Title: Utx (Utx histone demethylase, isoform D) in Drosophila melanogaster [M9MRG4]

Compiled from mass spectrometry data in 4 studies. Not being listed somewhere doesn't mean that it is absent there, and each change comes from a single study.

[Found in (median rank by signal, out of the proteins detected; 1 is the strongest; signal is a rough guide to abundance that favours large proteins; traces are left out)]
S2R+ cells	#2700 of 4200 (1 study)
prepupa	#3900 of 6900 (1 study)

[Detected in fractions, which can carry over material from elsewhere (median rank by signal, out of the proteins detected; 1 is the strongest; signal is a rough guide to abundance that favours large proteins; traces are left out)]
Kc167 cells, nucleus	#66 of 3600 (1 study)

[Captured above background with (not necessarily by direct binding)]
hangover-GFP anti-GFP IP vs untagged control anti-GFP IP — nuclear extracts of Drosophila S2 cells — quantified only in hangover-GFP IP (n=3)